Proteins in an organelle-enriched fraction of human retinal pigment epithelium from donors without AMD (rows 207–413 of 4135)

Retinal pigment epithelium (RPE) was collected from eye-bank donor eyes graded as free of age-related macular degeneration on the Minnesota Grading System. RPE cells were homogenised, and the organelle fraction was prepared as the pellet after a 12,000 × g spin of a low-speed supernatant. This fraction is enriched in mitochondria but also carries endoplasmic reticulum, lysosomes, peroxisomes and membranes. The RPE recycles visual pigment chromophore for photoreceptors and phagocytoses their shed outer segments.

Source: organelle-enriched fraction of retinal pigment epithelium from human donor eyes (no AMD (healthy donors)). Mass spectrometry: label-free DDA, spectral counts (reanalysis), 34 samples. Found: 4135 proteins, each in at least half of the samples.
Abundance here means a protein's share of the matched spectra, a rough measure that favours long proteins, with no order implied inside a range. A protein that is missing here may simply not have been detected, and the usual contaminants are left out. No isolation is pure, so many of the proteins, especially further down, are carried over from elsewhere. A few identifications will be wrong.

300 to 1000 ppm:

| Gene | Known location |
| --- | --- |
| ABCC5 | basolateral cell membrane and Golgi |
| ACACA | cytoplasm and cytosol |
| ACAD11 | peroxisome and mitochondrion |
| ACADM | mitochondrion |
| ACOX2 | peroxisome |
| ACOX3 | peroxisome |
| ACSL3 | mitochondrion and peroxisome |
| ACTN1 | cytoplasm and cytoskeleton |
| ADPGK | secreted |
| AFG3L2 | mitochondrion |
| AGPS | peroxisome |
| AHNAK | nucleus |
| ALDH1A3 | cytoplasm |
| ALDH9A1 | cytoplasm and cytosol |
| ALDOC |  |
| ANXA4 | zymogen granule membrane |
| ANXA5 |  |
| AP2A1 | cell membrane and membrane |
| AP3D1 | cytoplasm and Golgi |
| APMAP | membrane |
| ARL8A | late endosome membrane and lysosome |
| ATP1B1 | cell membrane and apical cell membrane |
| ATP2B2 | cell membrane and synapse |
| ATP5PB | mitochondrion |
| ATP5PD | mitochondrion |
| ATP5PO | mitochondrion |
| ATP6V1H | cytoplasmic vesicle and clathrin-coated vesicle membrane |
| ATP8A1 | cytoplasmic vesicle and secretory vesicle |
| BCAP31 | endoplasmic reticulum |
| BCKDHA | mitochondrion |
| BLTP1 | cell membrane and endoplasmic reticulum |
| C4B | secreted and synapse |
| CALM1 | cytoplasm and cytoskeleton |
| CCDC47 | endoplasmic reticulum and rough endoplasmic reticulum membrane |
| CDH3 | cell membrane |
| CES1 | endoplasmic reticulum and cytoplasm |
| CHADL | secreted and extracellular space |
| CHDH | mitochondrion |
| CHID1 | secreted and lysosome |
| CKB | cytoplasm and cytosol |
| CLU | secreted and cytoplasm |
| CNDP2 | cytoplasm |
| CNP | membrane and melanosome |
| COLEC12 | membrane |
| COMT | cytoplasm and cell membrane |
| COPB2 | cytoplasm and cytosol |
| COX4I1 | mitochondrion |
| CRYZ | cytoplasm |
| CYB5R1 | membrane |
| CYC1 | mitochondrion |
| CYP27A1 | mitochondrion |
| CYP4V2 | endoplasmic reticulum |
| CYP51A1 | endoplasmic reticulum and microsome membrane |
| DARS1 | cytoplasm and cytosol |
| DCAKD |  |
| DDOST | endoplasmic reticulum |
| DHRS7B | endoplasmic reticulum |
| DLD | mitochondrion and nucleus |
| DNAJC10 | endoplasmic reticulum |
| DOCK7 | cell projection and axon |
| EIF4A1 | cytoplasm and perinuclear region |
| ENO1 | cytoplasm and cell membrane |
| EPHX2 | cytoplasm and peroxisome |
| ERLEC1 | endoplasmic reticulum |
| ERMN | cytoplasm and cytoskeleton |
| ERMP1 | endoplasmic reticulum |
| ERP29 | endoplasmic reticulum and melanosome |
| ERP44 | endoplasmic reticulum |
| ESYT1 | endoplasmic reticulum and cell membrane |
| ETFDH | mitochondrion |
| FAAH | endomembrane system and cytoplasm |
| FAF2 | cytoplasm and lipid droplet |
| FDFT1 | endoplasmic reticulum |
| FH | mitochondrion and cytoplasm |
| FLNA | cytoplasm and cell cortex |
| FLOT1 | cell membrane and endosome |
| FLOT2 | cell membrane and membrane |
| GBE1 |  |
| GLDC | mitochondrion |
| GNAO1 | cell membrane and membrane |
| GNAT1 | cell projection and cilium |
| GNB1 |  |
| GOLGA4 | cytoplasm and Golgi |
| GOLGB1 | Golgi |
| GSTK1 | peroxisome |
| GSTP1 | cytoplasm and mitochondrion |
| HBA1 |  |
| HDLBP | cytoplasm and nucleus |
| HNRNPA2B1 | nucleus and nucleoplasm |
| HNRNPK | cytoplasm and nucleus |
| HSP90AB1 | cytoplasm and melanosome |
| HSPA1A | cytoplasm and nucleus |
| HSPB1 | cytoplasm and nucleus |
| IARS1 | cytoplasm and cytosol |
| INSR | cell membrane and late endosome |
| KIF5B | cytoplasm and cytoskeleton |
| LAMB2 | secreted and extracellular space |
| LAP3 | cytoplasm |
| LARS1 | cytoplasm |
| LDHB | cytoplasm and mitochondrion |
| LETM1 | mitochondrion |
| LIPE | cell membrane and membrane |
| LMAN2 | endoplasmic reticulum and Golgi |
| LONP1 | mitochondrion |
| LPGAT1 | endoplasmic reticulum |
| LRAT | endoplasmic reticulum and rough endoplasmic reticulum |
| LSR | cell membrane and cell junction |
| MAOA | mitochondrion |
| MAOB | mitochondrion |
| MARS1 | cytoplasm and cytosol |
| MCCC2 | mitochondrion |
| MDH2 | mitochondrion |
| MET | membrane and secreted |
| MFN2 | mitochondrion |
| MIA2 | endoplasmic reticulum |
| MLEC | endoplasmic reticulum |
| MPP2 | cytoplasm and cytoskeleton |
| MRC2 | membrane |
| MSN | cell membrane and cytoplasm |
| MTDH | endoplasmic reticulum and nucleus |
| MVP | cytoplasm and nucleus |
| MYO1C | cytoplasm and nucleus |
| NAPA | cell membrane |
| NCEH1 | cell membrane and microsome |
| NCLN | endoplasmic reticulum |
| NDUFA10 | mitochondrion |
| NDUFA12 | mitochondrion |
| NDUFA9 | mitochondrion |
| NDUFB9 | mitochondrion |
| NDUFS3 | mitochondrion |
| NEDD4L | cytoplasm and Golgi |
| NUCB1 | Golgi and cytoplasm |
| NUCB2 | Golgi and membrane |
| OGDHL | mitochondrion |
| OS9 | endoplasmic reticulum |
| OSBPL1A | late endosome |
| OSBPL8 | endoplasmic reticulum and nucleus |
| P4HA1 | endoplasmic reticulum |
| PCCA | mitochondrion |
| PCM1 | cytoplasm and cytoskeleton |
| PDHA1 | mitochondrion |
| PDHB | mitochondrion |
| PEBP1 | cytoplasm |
| PFKL | cytoplasm |
| PGAM1 |  |
| PGK1 | cytoplasm and cytosol |
| PGRMC2 | membrane and nucleus |
| PHB1 | mitochondrion and nucleus |
| PHB2 | mitochondrion and cytoplasm |
| PITPNA | cytoplasm and nucleus |
| PLXNB1 | cell membrane and secreted |
| PON2 | membrane |
| POR | endoplasmic reticulum |
| PPIA | cytoplasm and secreted |
| PPIB | virion and endoplasmic reticulum |
| PRDX4 | cytoplasm and endoplasmic reticulum |
| PRKCB | cytoplasm and nucleus |
| PRODH | mitochondrion |
| PYGM |  |
| RAB14 | recycling endosome and early endosome membrane |
| RAB1A | Golgi and endoplasmic reticulum |
| RARS1 | cytoplasm and cytosol |
| RCN2 | endoplasmic reticulum |
| RHOA | cell membrane and cytoplasm |
| RPL4 | cytoplasm |
| RPL7A | cytoplasm |
| SAG | cell projection and cilium |
| SAMM50 | mitochondrion and cytoplasm |
| SCAMP1 | Golgi and recycling endosome membrane |
| SCARB2 | lysosome |
| SDHB | mitochondrion |
| SEC22B | endoplasmic reticulum and Golgi |
| SEC63 | endoplasmic reticulum |
| SEL1L | endoplasmic reticulum |
| SELENBP1 | nucleus and cytoplasm |
| SFXN3 | mitochondrion |
| SLC16A1 | cell membrane and basolateral cell membrane |
| SLC25A12 | mitochondrion |
| SLC25A3 | mitochondrion |
| SLC39A12 | membrane |
| SLC4A5 | apical cell membrane and basolateral cell membrane |
| SOD2 | mitochondrion |
| SORCS2 | cell membrane and cell projection |
| STRA6 | cell membrane |
| TECR | endoplasmic reticulum |
| TF | secreted |
| TFRC | cell membrane and melanosome |
| TKT |  |
| TMCC2 | endoplasmic reticulum |
| TMED9 | endoplasmic reticulum and Golgi |
| TOMM70 | mitochondrion |
| TPI1 | cytoplasm |
| TPP1 | lysosome and melanosome |
| TRIM25 | cytoplasm and stress granule |
| TTR | secreted and cytoplasm |
| TXNDC5 | endoplasmic reticulum |
| UBA1 | cytoplasm and mitochondrion |
| UFL1 | endoplasmic reticulum and cytoplasm |
| UFSP2 | endoplasmic reticulum and cytoplasm |
| VAPA | endoplasmic reticulum and cell membrane |
| VAT1L |  |
| VCL | cell membrane and cell junction |
| VDAC2 | mitochondrion and membrane |
| WFS1 | endoplasmic reticulum and cytoplasmic vesicle |
| YWHAE | nucleus and cytoplasm |
| ZMPSTE24 | endoplasmic reticulum and nucleus |
| ZW10 | cytoplasm and endoplasmic reticulum |